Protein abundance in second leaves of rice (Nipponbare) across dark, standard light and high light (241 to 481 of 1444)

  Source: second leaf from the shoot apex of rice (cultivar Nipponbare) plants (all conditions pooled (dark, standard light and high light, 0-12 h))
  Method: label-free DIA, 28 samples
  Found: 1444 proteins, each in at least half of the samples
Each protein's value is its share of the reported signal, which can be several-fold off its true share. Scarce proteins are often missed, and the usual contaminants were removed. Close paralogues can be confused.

241. LOC_Os03g46490 – Small ribosomal subunit protein eS21; 0.043%
242. AGD2 – Probable LL-diaminopimelate aminotransferase, chloroplastic; 0.043%
243. LOC_Os10g17280 – ATP synthase subunit gamma, mitochondrial; 0.043%
244. LOC_Os03g19890 – ETC complex I subunit conserved region family protein, expressed; 0.042%
245. Os02g0739600 – Pyruvate dehydrogenase E1 component subunit alpha-1, mitochondrial; 0.042%
246. GSTZ5 – Protein IN2-1 homolog B; 0.042%
247. RPL3 – Large ribosomal subunit protein uL3; 0.042%
248. UAM1 – UDP-arabinopyranose mutase 1; 0.042%
249. Os06g0167600 – Proteasome subunit alpha type-4-2; 0.042%
250. COMT – Flavone 3'-O-methyltransferase 1; 0.042%
251. PBF1 – Proteasome subunit beta type-1; 0.042%
252. Os05g0108800 – Cytochrome b5; 0.042%
253. LOC_Os03g55874 – H(+)-transporting two-sector ATPase; 0.042%
254. Os08g0288200 – Probable adenylate kinase 5, chloroplastic; 0.041%
255. PURA2 – Adenylosuccinate synthetase 2, chloroplastic; 0.041%
256. Os11g0148500 – Pyruvate kinase 1, cytosolic; 0.041%
257. Os08g0117300 – Small ribosomal subunit protein uS15y; 0.041%
258. PIP1-1 – Aquaporin PIP1-1; 0.041%
259. ISPH – 4-hydroxy-3-methylbut-2-enyl diphosphate reductase, chloroplastic; 0.041%
260. RCS1 – Cysteine synthase; 0.04%
261. Os08g0548900 – Proteasome subunit alpha type-7-A; 0.04%
262. Os08g0327400 – Enoyl-[acyl-carrier-protein] reductase [NADH] 1, chloroplastic; 0.039%
263. POX22.3 – Peroxidase 22.3; 0.039%
264. GDH1 – Glutamate dehydrogenase 1, mitochondrial; 0.039%
265. LOC_Os10g31820 – Glutamine synthetase, putative, expressed; 0.039%, detected in 26 of 28
266. GF14A – 14-3-3-like protein GF14-A; 0.039%
267. Os03g0815200 – Probable methylenetetrahydrofolate reductase (NADH); 0.038%
268. Os11g0104900 – Clathrin heavy chain 1; 0.038%
269. Os09g0442300 – Oryzain gamma chain; 0.038%
270. CRO1 – Calreticulin; 0.038%
271. RPS20 – Small ribosomal subunit protein uS10; 0.037%
272. OEP24 – Outer envelope pore protein 24, chloroplastic; 0.037%
273. Os08g0378900 – Thioredoxin-like protein CITRX, chloroplastic; 0.037%
274. ISPD – 2-C-methyl-D-erythritol 4-phosphate cytidylyltransferase, chloroplastic; 0.037%
275. PIP2-6 – Probable aquaporin PIP2-6; 0.037%
276. Os06g0245800 – Alanine--tRNA ligase, chloroplastic/mitochondrial; 0.036%
277. rpl20 – Large ribosomal subunit protein bL20c; 0.036%
278. LOC_Os11g03390 – FHA domain containing protein, expressed; 0.036%
279. G6PGH2 – 6-phosphogluconate dehydrogenase, decarboxylating 2, chloroplastic; 0.036%
280. RPL10A – Large ribosomal subunit protein uL1; 0.036%
281. SG12 – Large ribosomal subunit protein uL16y; 0.035%
282. Os04g0338000 – Probable aldo-keto reductase 2; 0.035%
283. SUMO1 – Small ubiquitin-related modifier 1; 0.035%
284. CLPD1 – Chaperone protein ClpD1, chloroplastic; 0.035%
285. HO1 – Heme oxygenase 1, chloroplastic; 0.035%
286. TIM13 – Mitochondrial import inner membrane translocase subunit Tim13; 0.035%
287. rpl2-A – Large ribosomal subunit protein uL2cz/uL2cy; 0.034%
288. GSH1-2 – Glutamate--cysteine ligase B, chloroplastic; 0.034%
289. CHI – Chalcone--flavanone isomerase; 0.034%
290. Os06g0152100 – Profilin LP04; 0.033%
291. SPS1 – Probable sucrose-phosphate synthase 1; 0.033%
292. LOC_Os12g05650 – ACT domain-containing protein ACR; 0.032%
293. FAH – Fumarylacetoacetase; 0.032%
294. BSL1 – Serine/threonine-protein phosphatase BSL1 homolog; 0.032%
295. LOC_Os10g27190 – 40S ribosomal protein S17-4, putative, expressed; 0.032%
296. ACT1 – Actin-1; 0.032%
297. PAE1 – Proteasome subunit alpha type-5; 0.031%
298. LOC_Os03g09210 – NADH dehydrogenase [ubiquinone] 1 alpha subcomplex subunit 13; 0.031%
299. Os07g0147900 – Ferredoxin--NADP reductase, embryo isozyme, chloroplastic; 0.031%
300. rps7-A – Small ribosomal subunit protein uS7cz/uS7cy; 0.031%
301. rpl16 – Large ribosomal subunit protein uL16c; 0.031%
302. CHLD – Magnesium-chelatase subunit ChlD, chloroplastic; 0.031%
303. DAPB1 – Probable 4-hydroxy-tetrahydrodipicolinate reductase 1, chloroplastic; 0.031%
304. R40C1 – Ricin B-like lectin R40C1; 0.031%
305. Os01g0803200 – Cysteine proteinase inhibitor 1; 0.03%
306. VTE1 – Probable tocopherol cyclase, chloroplastic; 0.03%
307. PDS – 15-cis-phytoene desaturase, chloroplastic/chromoplastic; 0.03%
308. Os01g0505400 – 2-hydroxyacyl-CoA lyase; 0.03%
309. Os02g0815500 – Alcohol dehydrogenase class-3; 0.03%
310. LOC_Os03g04750 – 60S ribosomal protein L21, putative, expressed; 0.03%
311. SUS2 – Sucrose synthase 2; 0.03%
312. PAG1 – Proteasome subunit alpha type-3; 0.03%
313. ndhF – NAD(P)H-quinone oxidoreductase subunit 5, chloroplastic; 0.03%
314. ndhJ – NAD(P)H-quinone oxidoreductase subunit J, chloroplastic; 0.029%
315. PRXIIE-1 – Peroxiredoxin-2E-1, chloroplastic; 0.029%
316. EIF4A3A – Eukaryotic initiation factor 4A-III homolog A; 0.029%
317. SAM2 – S-adenosylmethionine synthase 2; 0.029%
318. ycf4 – Photosystem I assembly protein Ycf4; 0.029%
319. Os02g0532500 – Germin-like protein 2-4; 0.028%
320. Os03g0767500 – Thioredoxin-like protein HCF164, chloroplastic; 0.028%
321. PDIL2-1 – Protein disulfide isomerase-like 2-1; 0.028%
322. SGT1 – Protein SGT1 homolog; 0.028%
323. TUBA – Tubulin alpha-2 chain; 0.028%
324. NFYB8 – Nuclear transcription factor Y subunit B-8; 0.028%
325. CEBIP – Chitin elicitor-binding protein; 0.028%
326. PAA1 – Proteasome subunit alpha type-6; 0.028%
327. Os07g0689300 – Lon protease homolog, mitochondrial; 0.028%
328. Os07g0657900 – Thioredoxin reductase NTRC; 0.027%
329. PPOX1 – Protoporphyrinogen oxidase, chloroplastic; 0.027%
330. LOC_Os10g43050 – ATP-dependent Clp protease proteolytic subunit; 0.027%
331. Os02g0218200 – Aminopeptidase M1-A; 0.027%
332. Os08g0117200 – Small ribosomal subunit protein uS15z; 0.027%, detected in 27 of 28
333. ACC2 – Acetyl-CoA carboxylase 2; 0.027%
334. MSRB5 – Peptide methionine sulfoxide reductase B5; 0.027%
335. TPR1 – Protein TPR1; 0.027%
336. MDAR2 – Monodehydroascorbate reductase 2, peroxisomal; 0.027%
337. Os05g0419100 – PHD finger protein ALFIN-LIKE 5; 0.027%
338. LOC_Os11g07870 – Similar to probable ATP-dependent RNA helicase-fission yeast (Schizosaccharomyces pombe); 0.027%, detected in 27 of 28
339. GLB – Nitrogen regulatory protein P-II homolog; 0.026%
340. ACBP1 – Acyl-CoA-binding domain-containing protein 1; 0.026%
341. LOC_Os11g11000 – ABC1 family protein, expressed; 0.026%
342. MSBP1 – Membrane steroid-binding protein 1; 0.026%
343. SDH5 – Succinate dehydrogenase subunit 5, mitochondrial; 0.026%
344. DPE2 – 4-alpha-glucanotransferase DPE2; 0.026%
345. Os04g0499300 – Eukaryotic translation initiation factor isoform 4G-1; 0.026%
346. HIR1 – Hypersensitive-induced response protein 1; 0.026%
347. Os03g0617900 – Probable N-acetyl-gamma-glutamyl-phosphate reductase, chloroplastic; 0.026%
348. CLPB2 – Chaperone protein ClpB2, chloroplastic; 0.026%
349. BGLU7 – Beta-glucosidase 7; 0.026%
350. COX5C – Cytochrome c oxidase subunit 5C; 0.026%, detected in 27 of 28
351. Os03g0790900 – Probable aldehyde oxidase 2; 0.026%
352. TOM20 – Probable mitochondrial import receptor subunit TOM20; 0.025%
353. LOC_Os03g50540 – NADH-ubiquinone oxidoreductase 75 kDa subunit, mitochondrial, putative, expressed; 0.025%
354. GRXC6 – Glutaredoxin-C6; 0.025%
355. KOB1 – Probable voltage-gated potassium channel subunit beta; 0.025%
356. Os06g0571400 – Elongation factor 1-gamma 3; 0.025%
357. SDH1 – Succinate dehydrogenase [ubiquinone] flavoprotein subunit, mitochondrial; 0.025%
358. HXK5 – Hexokinase-5; 0.025%
359. LOC_Os03g18580 – 40S ribosomal protein S7; 0.024%
360. LOC_Os03g59590 – Mitochondrial Rho GTPase; 0.024%
361. LOC_Os03g60620 – Heat shock cognate 70 kDa protein 2, putative, expressed; 0.024%
362. SECY – Preprotein translocase subunit SECY, chloroplastic; 0.023%
363. LOC_Os03g48040 – Ferredoxin; 0.023%
364. Os06g0675700 – Probable alpha-glucosidase Os06g0675700; 0.023%
365. CML7 – Probable calcium-binding protein CML7; 0.023%
366. GH3.4 – Probable indole-3-acetic acid-amido synthetase GH3.4; 0.023%, detected in 26 of 28
367. RIBA1 – Probable bifunctional riboflavin biosynthesis protein RIBA 1, chloroplastic; 0.023%
368. PEX11-4 – Peroxisomal membrane protein 11-4; 0.023%
369. Os01g0760600 – Aspartate aminotransferase, cytoplasmic; 0.023%
370. MSRA2-1 – Peptide methionine sulfoxide reductase A2-1; 0.023%
371. AMI1 – Amidase 1; 0.023%
372. LOC_Os03g21490 – ATP-dependent transporter ycf16, putative, expressed; 0.023%
373. SPP – Stromal processing peptidase, chloroplastic; 0.023%
374. FRK1 – Fructokinase-1; 0.023%
375. PBD1 – Proteasome subunit beta type-2; 0.023%
376. Os05g0151300 – REF/SRPP-like protein Os05g0151300/LOC_Os05g05940; 0.022%
377. Os03g0405500 – Probable nucleoredoxin 1-1; 0.022%
378. CYN – Cyanate hydratase; 0.022%
379. DJA7A – Chaperone protein dnaJ A7A, chloroplastic; 0.022%
380. ACLB-1 – ATP-citrate synthase beta chain protein 1; 0.022%
381. Os12g0429200 – Beta-galactosidase 15; 0.022%
382. CML1 – Calmodulin-like protein 1; 0.022%
383. CHLH – Magnesium-chelatase subunit ChlH, chloroplastic; 0.022%
384. Os09g0533400 – Lon protease homolog 2, peroxisomal; 0.022%
385. NSF – Vesicle-fusing ATPase; 0.022%
386. APX6 – Probable L-ascorbate peroxidase 6, chloroplastic/mitochondrial; 0.021%
387. NAC022 – NAC domain-containing protein 22; 0.021%
388. Os03g0827700 – DEAD-box ATP-dependent RNA helicase 3, chloroplastic; 0.021%
389. RAP – Aspartic proteinase; 0.021%
390. Os01g0622300 – Uroporphyrinogen decarboxylase 1, chloroplastic; 0.021%
391. MSBP2 – Membrane steroid-binding protein 2; 0.021%
392. RIC2 – Ras-related protein RIC2; 0.021%
393. RPT1A/RPT1B – 26S proteasome regulatory subunit 7A; 0.021%
394. PL10B – DEAD-box ATP-dependent RNA helicase 52B; 0.021%
395. ROMT-15 – Tricin synthase 1; 0.021%
396. PNP1 – Probable polyribonucleotide nucleotidyltransferase 1, chloroplastic; 0.021%
397. NAP1;2 – Nucleosome assembly protein 1;2; 0.021%
398. PLD2 – Phospholipase D alpha 2; 0.021%
399. ZEP – Zeaxanthin epoxidase, chloroplastic; 0.02%
400. CBP1 – Serine carboxypeptidase 1; 0.02%
401. DVR – Divinyl chlorophyllide a 8-vinyl-reductase, chloroplastic; 0.02%
402. Os01g0270100 – Cysteine proteinase inhibitor 12; 0.02%
403. APR1 – Probable 5'-adenylylsulfate reductase 1, chloroplastic; 0.02%
404. LOC_Os03g56800 – Inosine-5'-monophosphate dehydrogenase; 0.02%
405. HCAR – 7-hydroxymethyl chlorophyll a reductase, chloroplastic; 0.02%
406. PAL – Phenylalanine ammonia-lyase; 0.02%
407. Os05g0155601 – Importin subunit alpha-1b; 0.02%
408. Os01g0963400 – Thioredoxin Y, chloroplastic; 0.02%
409. PPDK2 – Pyruvate, phosphate dikinase 2; 0.02%
410. SPS5 – Probable sucrose-phosphate synthase 5; 0.02%
411. LOC_Os03g46770 – Retrotransposon protein, putative, Ty1-copia subclass, expressed; 0.02%
412. GME-2 – GDP-mannose 3,5-epimerase 2; 0.019%
413. BP-73 – SAP-like protein BP-73; 0.019%
414. PLD1 – Phospholipase D alpha 1; 0.019%
415. Os09g0529100 – Probable 6-phosphogluconolactonase 4, chloroplastic; 0.019%
416. GATA – Glutamyl-tRNA(Gln) amidotransferase subunit A, chloroplastic/mitochondrial; 0.019%
417. TIF3K1 – Eukaryotic translation initiation factor 3 subunit K; 0.019%
418. Os03g0693900/Os03g0694000 – Germin-like protein 3-5; 0.019%
419. RPL27 – Large ribosomal subunit protein bL27c; 0.019%
420. GRXS10 – Monothiol glutaredoxin-S10; 0.019%
421. Os04g0452000 – Probable protein phosphatase 2C 41; 0.019%
422. NADH; 0.019%
423. LOC_Os03g56300 – NADH-ubiquinone oxidoreductase 23 kDa subunit, mitochondrial, putative, expressed; 0.019%
424. UGD3 – UDP-glucose 6-dehydrogenase 3; 0.019%
425. SKP1 – SKP1-like protein 1; 0.019%
426. PHYB – Phytochrome B; 0.018%
427. ADH1 – Alcohol dehydrogenase 1; 0.018%
428. SUT2 – Sucrose transport protein SUT2; 0.018%
429. RBP-L – RNA-binding protein L; 0.018%
430. PRIN2 – Protein PLASTID REDOX INSENSITIVE 2, chloroplastic; 0.018%
431. LOC_Os03g42900 – KH domain containing protein, expressed; 0.018%
432. MSRB1 – Peptide methionine sulfoxide reductase B1, chloroplastic; 0.018%
433. EXPA2 – Expansin-A2; 0.018%, detected in 27 of 28
434. Os08g0398700 – Aminopeptidase M1-B; 0.018%
435. LOC_Os12g38000 – 60S ribosomal protein L2; 0.018%
436. Apocytochrome – Apocytochrome; 0.018%
437. ORFB; 0.018%
438. LOC_Os11g01300 – Os11g0104050 protein; 0.018%
439. GEP – Probable glutamyl endopeptidase, chloroplastic; 0.018%
440. Os03g0800700 – Thioredoxin H2-2; 0.018%
441. ACBP2 – Acyl-CoA-binding domain-containing protein 2; 0.018%
442. DCD1 – D-cysteine desulfhydrase 1, mitochondrial; 0.018%
443. YCHF1 – Obg-like ATPase 1; 0.018%
444. SSII-2 – Soluble starch synthase 2-2, chloroplastic/amyloplastic; 0.018%
445. PDC2 – Pyruvate decarboxylase 2; 0.018%
446. RPL18 – Large ribosomal subunit protein uL18c; 0.017%
447. LOC_Os12g13460 – Os12g0236900 protein; 0.017%
448. Os01g0953600 – Probable NADPH:quinone oxidoreductase 1; 0.017%
449. PPT2 – Phosphoenolpyruvate/phosphate translocator 2, chloroplastic; 0.017%
450. Os03g0255100 – Beta-galactosidase 6; 0.017%
451. Os06g0731800 – Clathrin light chain 2; 0.017%
452. Os03g0700700 – Probable linoleate 9S-lipoxygenase 4; 0.017%
453. CML16 – Probable calcium-binding protein CML16; 0.017%
454. AT9 – Acyl transferase 9; 0.017%
455. Os01g0253300 – Importin subunit alpha-1a; 0.017%
456. PDF1B – Peptide deformylase 1B, chloroplastic; 0.017%
457. BADH2 – Betaine aldehyde dehydrogenase 2; 0.017%
458. LOC_Os11g24610 – 60S ribosomal protein L38, putative, expressed; 0.017%, detected in 27 of 28
459. TPP2 – Tripeptidyl-peptidase 2; 0.017%
460. GLN1-2 – Glutamine synthetase cytosolic isozyme 1-2; 0.016%
461. LOC_Os12g37710 – Os12g0564400 protein; 0.016%
462. LOC_Os03g60550 – NEDD8-activating enzyme E1 regulatory subunit; 0.016%
463. Os08g0231400 – Germin-like protein 8-12; 0.016%
464. ndhI – NAD(P)H-quinone oxidoreductase subunit I, chloroplastic; 0.016%
465. LOC_Os11g34770 – Maf-like protein, expressed; 0.016%
466. Os05g0567100 – Aspartic proteinase oryzasin-1; 0.016%
467. Os03g0733400 – Zinc finger BED domain-containing protein RICESLEEPER 2; 0.016%
468. Os02g0639900 – Thioredoxin M1, chloroplastic; 0.016%
469. CARA – Carbamoyl phosphate synthase small chain, chloroplastic; 0.016%
470. LOC_Os10g17454 – Os10g0321700 protein; 0.016%
471. LOC_Os03g50070 – Expressed protein; 0.016%
472. LOC_Os03g62780 – Os03g0844900 protein; 0.016%
473. LYSA – Probable diaminopimelate decarboxylase, chloroplastic; 0.016%
474. RINO1 – Inositol-3-phosphate synthase 1; 0.016%
475. LOC_Os03g45710 – Ferredoxin; 0.016%
476. MDAR5 – Monodehydroascorbate reductase 5, chlorplastic; 0.016%
477. Os07g0201100 – Coatomer subunit gamma-2; 0.016%
478. RPS7 – Small ribosomal subunit protein eS7; 0.015%
479. PAF1 – Proteasome subunit alpha type-1; 0.015%
480. GATC – Glutamyl-tRNA(Gln) amidotransferase subunit C, chloroplastic/mitochondrial; 0.015%
481. NAP1;1 – Nucleosome assembly protein 1;1; 0.015%